## Equus caballus ATP synthase subunit O, mitochondrial (XP_001497214.1)

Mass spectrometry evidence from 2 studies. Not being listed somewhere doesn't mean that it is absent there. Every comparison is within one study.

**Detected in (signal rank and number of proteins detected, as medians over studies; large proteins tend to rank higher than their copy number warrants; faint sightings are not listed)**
  gluteal muscle: #100 of 310 (1 study)
  conceptus: #310 of 730 (1 study)

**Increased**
  day 12 vs day 10 of gestation — embryos of light-breed mares — 2.7× (n=5)